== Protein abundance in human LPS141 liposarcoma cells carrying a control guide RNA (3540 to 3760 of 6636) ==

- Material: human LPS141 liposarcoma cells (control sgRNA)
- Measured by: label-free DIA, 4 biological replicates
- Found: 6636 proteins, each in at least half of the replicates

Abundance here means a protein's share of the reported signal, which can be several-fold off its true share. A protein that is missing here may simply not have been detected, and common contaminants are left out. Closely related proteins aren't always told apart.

Rank	Gene	Accession	Description	Abundance (ppm)
3540	CLEC2B	Q92478	C-type lectin domain family 2 member B	25
3541	TP53RK	Q96S44	EKC/KEOPS complex subunit TP53RK	25
3542	AAR2	Q9Y312	Protein AAR2 homolog	25
3543	PDE12	Q6L8Q7	2',5'-phosphodiesterase 12	25
3544	MRPL58	Q14197	Large ribosomal subunit protein mL62	25
3545	ADISSP	Q9GZN8	Adipose-secreted signaling protein	25
3546	EPHX1	P07099	Epoxide hydrolase 1	25
3547	BIN3	Q9NQY0	Bridging integrator 3	25
3548	KDELR1/KDELR2	P24390	ER lumen protein-retaining receptor 1	25
3549	MDP1	Q86V88	Magnesium-dependent phosphatase 1	25
3550	TRMT2A	Q8IZ69	tRNA (uracil-5-)-methyltransferase homolog A	25
3551	MRPL39	Q9NYK5	Large ribosomal subunit protein mL39	25
3552	CCDC88A	Q3V6T2	Girdin	25
3553	TRIO	O75962	Triple functional domain protein	25
3554	UBE2E3	Q969T4	Ubiquitin-conjugating enzyme E2 E3	25
3555	SUDS3	Q9H7L9	Sin3 histone deacetylase corepressor complex component SDS3	25
3556	HACL1	Q9UJ83	2-hydroxyacyl-CoA lyase 1	25
3557	MICAL3	Q7RTP6	[F-actin]-monooxygenase MICAL3	25
3558	VANGL1	Q8TAA9	Vang-like protein 1	25
3559	URB1	O60287	Nucleolar pre-ribosomal-associated protein 1	25
3560	STX3	Q13277	Syntaxin-3	25
3561	FNBP1	Q96RU3	Formin-binding protein 1	25
3562	RAF1	P04049	RAF proto-oncogene serine/threonine-protein kinase	25
3563	NDUFV1	P49821	NADH dehydrogenase [ubiquinone] flavoprotein 1, mitochondrial	25
3564	XIAP	P98170	E3 ubiquitin-protein ligase XIAP	25
3565	PRKD2	Q9BZL6	Serine/threonine-protein kinase D2	25
3566	MRPL2	Q5T653	Large ribosomal subunit protein uL2m	25
3567	FAM120B	Q96EK7	Constitutive coactivator of peroxisome proliferator-activated receptor gamma	25
3568	MTMR6	Q9Y217	Phosphatidylinositol-3,5-bisphosphate 3-phosphatase MTMR6	25
3569	GTF3C2	Q8WUA4	General transcription factor 3C polypeptide 2	25
3570	EIF4E2	O60573	Eukaryotic translation initiation factor 4E type 2	25
3571	EIF4EBP1	Q13541	Eukaryotic translation initiation factor 4E-binding protein 1	25
3572	MRPS15	P82914	Small ribosomal subunit protein uS15m	25
3573	SPIN1	Q9Y657	Spindlin-1	25
3574	NELFA	Q9H3P2	Negative elongation factor A	24
3575	KIF11	P52732	Kinesin-like protein KIF11	24
3576	GTPBP1	O00178	GTP-binding protein 1	24
3577	ERO1B	Q86YB8	ERO1-like protein beta	24
3578	FTSJ1	Q9UET6	tRNA (cytidine(32)/guanosine(34)-2'-O)-methyltransferase	24
3579	COX7A2L	O14548	Cytochrome c oxidase subunit 7A2-like, mitochondrial	24
3580	DHX8	Q14562	ATP-dependent RNA helicase DHX8	24
3581	LHPP	Q9H008	Phospholysine phosphohistidine inorganic pyrophosphate phosphatase	24
3582	POLR1F	Q3B726	DNA-directed RNA polymerase I subunit RPA43	24
3583	TTI1	O43156	TELO2-interacting protein 1 homolog	24
3584	SLC30A1	Q9Y6M5	Proton-coupled zinc antiporter SLC30A1	24
3585	SYNGR1	O43759	Synaptogyrin-1	24
3586	YIF1B	Q5BJH7	Protein YIF1B	24
3587	DCAF1	Q9Y4B6	DDB1- and CUL4-associated factor 1	24
3588	KDM3B	Q7LBC6	Lysine-specific demethylase 3B	24
3589	NRF1	Q16656	Nuclear respiratory factor 1	24
3590	ADNP2	Q6IQ32	Activity-dependent neuroprotector homeobox protein 2	24
3591	UCK2	Q9BZX2	Uridine-cytidine kinase 2	24
3592	GOLPH3	Q9H4A6	Golgi phosphoprotein 3	24
3593	RAB11FIP1	Q6WKZ4	Rab11 family-interacting protein 1	24
3594	MSRA	Q9UJ68	Mitochondrial peptide methionine sulfoxide reductase	24
3595	HMBS	P08397	Porphobilinogen deaminase	24
3596	MLLT1	Q03111	Protein ENL	24
3597	CIAO2A	Q9H5X1	Cytosolic iron-sulfur assembly component 2A	24
3598	AKAP17A	Q02040	A-kinase anchor protein 17A	24
3599	GTF3C5	Q9Y5Q8	General transcription factor 3C polypeptide 5	24
3600	WDR45B	Q5MNZ6	WD repeat domain phosphoinositide-interacting protein 3	24
3601	VKORC1L1	Q8N0U8	Vitamin K epoxide reductase complex subunit 1-like protein 1	24
3602	CIAO2B	Q9Y3D0	Cytosolic iron-sulfur assembly component 2B	24
3603	NFKBIB	Q15653	NF-kappa-B inhibitor beta	24
3604	WDR75	Q8IWA0	WD repeat-containing protein 75	24
3605	SNTB1	Q13884	Beta-1-syntrophin	24
3606	RHOB	P62745	Rho-related GTP-binding protein RhoB	24
3607	BTAF1	O14981	TATA-binding protein-associated factor 172	24
3608	ZC3H7A	Q8IWR0	Zinc finger CCCH domain-containing protein 7A	24
3609	SMARCD1	Q96GM5	SWI/SNF-related matrix-associated actin-dependent regulator of chromatin subfamily D member 1	24
3610	ARMC6	Q6NXE6	Armadillo repeat-containing protein 6	24
3611	SMIM12	Q96EX1	Small integral membrane protein 12	24
3612	FHOD1	Q9Y613	FH1/FH2 domain-containing protein 1	24
3613	MELTF	P08582	Melanotransferrin	24
3614	UBQLN4	Q9NRR5	Ubiquilin-4	24
3615	PJA2	O43164	E3 ubiquitin-protein ligase Praja-2	24
3616	DOCK5	Q9H7D0	Dedicator of cytokinesis protein 5	24
3617	NSMCE4A	Q9NXX6	Non-structural maintenance of chromosomes element 4 homolog A	24
3618	NUDT16L1	Q9BRJ7	Tudor-interacting repair regulator protein	24
3619	AACS	Q86V21	Acetoacetyl-CoA synthetase	24
3620	SDAD1	Q9NVU7	Protein SDA1 homolog	24
3621	VPS39	Q96JC1	Vam6/Vps39-like protein	24
3622	POLR2D	O15514	DNA-directed RNA polymerase II subunit RPB4	24
3623	SRPK2	P78362	SRSF protein kinase 2	24
3624	STAM2	O75886	Signal transducing adapter molecule 2	24
3625	LGMN	Q99538	Legumain	24
3626	TNPO3	Q9Y5L0	Transportin-3	24
3627	CNOT2	Q9NZN8	CCR4-NOT transcription complex subunit 2	24
3628	USP11	P51784	Ubiquitin carboxyl-terminal hydrolase 11	24
3629	ASS1	P00966	Argininosuccinate synthase	24
3630	IFT122	Q9HBG6	Intraflagellar transport protein 122 homolog	24
3631	NHERF2	Q15599	Na(+)/H(+) exchange regulatory cofactor NHE-RF2	24
3632	ZNF428	Q96B54	Zinc finger protein 428	24
3633	ARHGAP5	Q13017	Rho GTPase-activating protein 5	24
3634	TEAD1	P28347	Transcriptional enhancer factor TEF-1	24
3635	FUT8	Q9BYC5	Alpha-(1,6)-fucosyltransferase	24
3636	ERCC2	P18074	General transcription and DNA repair factor IIH helicase subunit XPD	24
3637	TNFAIP3	P21580	Tumor necrosis factor alpha-induced protein 3	24
3638	KCT2	Q8NC54	Keratinocyte-associated transmembrane protein 2	24
3639	HEATR6	Q6AI08	HEAT repeat-containing protein 6	24
3640	AP1S2	P56377	AP-1 complex subunit sigma-2	24
3641	MBD2	Q9UBB5	Methyl-CpG-binding domain protein 2	24
3642	APOOL	Q6UXV4	MICOS complex subunit MIC27	24
3643	COMMD3	Q9UBI1	COMM domain-containing protein 3	24
3644	NDUFA2	O43678	NADH dehydrogenase [ubiquinone] 1 alpha subcomplex subunit 2	24
3645	BAZ1B	Q9UIG0	Tyrosine-protein kinase BAZ1B	24
3646	ITGA1	P56199	Integrin alpha-1	24
3647	ZNF346	Q9UL40	Zinc finger protein 346	24
3648	MRPL40	Q9NQ50	Large ribosomal subunit protein mL40	24
3649	CTH	P32929	Cystathionine gamma-lyase	24
3650	CWF19L1	Q69YN2	CWF19-like protein 1	24
3651	GPN1	Q9HCN4	GPN-loop GTPase 1	23
3652	RIOX2	Q8IUF8	Ribosomal oxygenase 2	23
3653	SFSWAP	Q12872	Splicing factor, suppressor of white-apricot homolog	23
3654	CAV2	P51636	Caveolin-2	23
3655	SBF1	O95248	Myotubularin-related protein 5	23
3656	CORO1A	P31146	Coronin-1A	23
3657	RACGAP1	Q9H0H5	Rac GTPase-activating protein 1	23
3658	RPF1	Q9H9Y2	Ribosome production factor 1	23
3659	SFT2D3	Q587I9	Vesicle transport protein SFT2C	23
3660	VPS18	Q9P253	Vacuolar protein sorting-associated protein 18 homolog	23
3661	RPS6KA4	O75676	Ribosomal protein S6 kinase alpha-4	23
3662	DCAF8	Q5TAQ9	DDB1- and CUL4-associated factor 8	23
3663	SNAPIN	O95295	SNARE-associated protein Snapin	23
3664	PLA2G4A	P47712	Cytosolic phospholipase A2	23
3665	IGF1R	P08069	Insulin-like growth factor 1 receptor	23
3666	RDH13	Q8NBN7	Retinol dehydrogenase 13	23
3667	HOMER3	Q9NSC5	Homer protein homolog 3	23
3668	ANO6	Q4KMQ2	Anoctamin-6	23
3669	RETREG3	Q86VR2	Reticulophagy regulator 3	23
3670	SDSL	Q96GA7	Serine dehydratase-like	23
3671	ITPRID2	P28290	Protein ITPRID2	23
3672	RNF113A	O15541	E3 ubiquitin-protein ligase RNF113A	23
3673	CUSTOS	Q96C57	Protein CUSTOS	23
3674	GNPDA2	Q8TDQ7	Glucosamine-6-phosphate deaminase 2	23
3675	AMPD3/AMPD2	Q01432	AMP deaminase 3	23
3676	RBM34	P42696	RNA-binding protein 34	23
3677	MSTO1	Q9BUK6	Protein misato homolog 1	23
3678	TFIP11	Q9UBB9	Tuftelin-interacting protein 11	23
3679	DERL2	Q9GZP9	Derlin-2	23
3680	CHD2	O14647	Chromodomain-helicase-DNA-binding protein 2	23
3681	RTL8C/RTL8A	A6ZKI3	Retrotransposon Gag-like protein 8C	23
3682	SSH3	Q8TE77	Protein phosphatase Slingshot homolog 3	23
3683	SPG21	Q9NZD8	Maspardin	23
3684	LACTB2	Q53H82	Endoribonuclease LACTB2	23
3685	ZMYM4	Q5VZL5	Zinc finger MYM-type protein 4	23
3686	SMARCAD1	Q9H4L7	SWI/SNF-related matrix-associated actin-dependent regulator of chromatin subfamily A containing DEAD/H box 1	23
3687	TAB1	Q15750	TGF-beta-activated kinase 1 and MAP3K7-binding protein 1	23
3688	ABCC1	P33527	Multidrug resistance-associated protein 1	23
3689	YES1	P07947	Tyrosine-protein kinase Yes	23
3690	NELFE	P18615	Negative elongation factor E	23
3691	VPS37C	A5D8V6	Vacuolar protein sorting-associated protein 37C	23
3692	TSR2	Q969E8	Pre-rRNA-processing protein TSR2 homolog	23
3693	NOP9	Q86U38	Nucleolar protein 9	23
3694	PWP1	Q13610	Periodic tryptophan protein 1 homolog	23
3695	RAMAC	Q9BTL3	RNA guanine-N7 methyltransferase activating subunit	23
3696	KCMF1	Q9P0J7	E3 ubiquitin-protein ligase KCMF1	23
3697	ECSIT	Q9BQ95	Evolutionarily conserved signaling intermediate in Toll pathway, mitochondrial	23
3698	BPGM	P07738	Bisphosphoglycerate mutase	23
3699	CHURC1	Q8WUH1	Protein Churchill	23
3700	ATRX	P46100	Transcriptional regulator ATRX	23
3701	MORC2	Q9Y6X9	ATPase MORC2	23
3702	STXBP6	Q8NFX7	Syntaxin-binding protein 6	23
3703	MUC2	Q02817	Mucin-2	23
3704	NDUFB4	O95168	NADH dehydrogenase [ubiquinone] 1 beta subcomplex subunit 4	23
3705	TRMT6	Q9UJA5	tRNA (adenine(58)-N(1))-methyltransferase non-catalytic subunit TRM6	23
3706	MTHFS	P49914	5-formyltetrahydrofolate cyclo-ligase	23
3707	ZNF598	Q86UK7	E3 ubiquitin-protein ligase ZNF598	23
3708	IVNS1ABP	Q9Y6Y0	Influenza virus NS1A-binding protein	23
3709	KBTBD11	O94819	Kelch repeat and BTB domain-containing protein 11	23
3710	PIGK	Q92643	GPI-anchor transamidase	23
3711	TAF2	Q6P1X5	Transcription initiation factor TFIID subunit 2	23
3712	GPRC5B	Q9NZH0	G-protein coupled receptor family C group 5 member B	23
3713	PRCP	P42785	Lysosomal Pro-X carboxypeptidase	23
3714	UNC119B	A6NIH7	Protein unc-119 homolog B	23
3715	NCOA3	Q9Y6Q9	Nuclear receptor coactivator 3	23
3716	PRPF18	Q99633	Pre-mRNA-splicing factor 18	23
3717	SUMF1	Q8NBK3	Formylglycine-generating enzyme	23
3718	PCCA	P05165	Propionyl-CoA carboxylase alpha chain, mitochondrial	23
3719	CHST14	Q8NCH0	Carbohydrate sulfotransferase 14	23
3720	STIM1	Q13586	Stromal interaction molecule 1	23
3721	TBK1	Q9UHD2	Serine/threonine-protein kinase TBK1	23
3722	MRPS33	Q9Y291	Small ribosomal subunit protein mS33	23
3723	GM2A	P17900	Ganglioside GM2 activator	23
3724	ARAP1	Q96P48	Arf-GAP with Rho-GAP domain, ANK repeat and PH domain-containing protein 1	23
3725	ORC2	Q13416	Origin recognition complex subunit 2	23
3726	MRPL15	Q9P015	Large ribosomal subunit protein uL15m	23
3727	GYS1	P13807	Glycogen [starch] synthase, muscle	23
3728	CDC42BPA/CDC42BPB	Q5VT25	Serine/threonine-protein kinase MRCK alpha	23
3729	NSMCE1	Q8WV22	Non-structural maintenance of chromosomes element 1 homolog	23
3730	DHX37	Q8IY37	Probable ATP-dependent RNA helicase DHX37	23
3731	B3GAT3	O94766	Galactosylgalactosylxylosylprotein 3-beta-glucuronosyltransferase 3	22
3732	PGGT1B	P53609	Geranylgeranyl transferase type-1 subunit beta	22
3733	RNASEH2A	O75792	Ribonuclease H2 subunit A	22
3734	ALKBH5	Q6P6C2	RNA demethylase ALKBH5	22
3735	GOLGA3	Q08378	Golgin subfamily A member 3	22
3736	NAA30	Q147X3	N-alpha-acetyltransferase 30	22
3737	ACTR1B	P42025	Beta-centractin	22
3738	QRICH1	Q2TAL8	Transcriptional regulator QRICH1	22
3739	FBXL18	Q96ME1	F-box/LRR-repeat protein 18	22
3740	USP16	Q9Y5T5	Ubiquitin carboxyl-terminal hydrolase 16	22
3741	NBAS	A2RRP1	NBAS subunit of NRZ tethering complex	22
3742	FIBP	O43427	Acidic fibroblast growth factor intracellular-binding protein	22
3743	LDAH	Q9H6V9	Lipid droplet-associated hydrolase	22
3744	QSOX2	Q6ZRP7	Sulfhydryl oxidase 2	22
3745	ACSS1	Q9NUB1	Acetyl-coenzyme A synthetase 2-like, mitochondrial	22
3746	ELOVL1	Q9BW60	Very long chain fatty acid elongase 1	22
3747	UFSP2	Q9NUQ7	Ufm1-specific protease 2	22
3748	SNX27	Q96L92	Sorting nexin-27	22
3749	VPS33B	Q9H267	Vacuolar protein sorting-associated protein 33B	22
3750	SCAF1	Q9H7N4	Splicing factor, arginine/serine-rich 19	22
3751	TPMT	P51580	Thiopurine S-methyltransferase	22
3752	KIRREL1	Q96J84	Kin of IRRE-like protein 1	22
3753	DNAJC19	Q96DA6	Mitochondrial import inner membrane translocase subunit TIM14	22
3754	MINDY3	Q9H8M7	Ubiquitin carboxyl-terminal hydrolase MINDY-3	22
3755	KLC4	Q9NSK0	Kinesin light chain 4	22
3756	SMN1	Q16637	Survival motor neuron protein	22
3757	MRPL3	P09001	Large ribosomal subunit protein uL3m	22
3758	CDK5	Q00535	Cyclin-dependent kinase 5	22
3759	NDUFS5	O43920	NADH dehydrogenase [ubiquinone] iron-sulfur protein 5	22
3760	METTL2B	Q6P1Q9	tRNA N(3)-cytidine methyltransferase METTL2B	22